## Bacillus subtilis pcrB – Heptaprenylglyceryl phosphate synthase [O34790]

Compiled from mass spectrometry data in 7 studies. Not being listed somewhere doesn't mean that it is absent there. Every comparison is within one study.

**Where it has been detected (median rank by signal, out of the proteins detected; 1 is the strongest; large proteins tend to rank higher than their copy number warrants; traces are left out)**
* spores: no. 920 of 1800 (1 study)
* cultured cells: no. 980 of 1700 (4 studies, 470 to 1100)
* spores and germinating cells: no. 940 of 1500 (1 study)
* pellicle biofilm: no. 1400 of 2500 (1 study)

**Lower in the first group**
* 3% ethanol (60 min) vs untreated, in stressosome deletion strain — Bacillus subtilis PY79 cells with clean deletion of rsbRA-rsbS and all other stressosome components — 1.7-fold (n=3)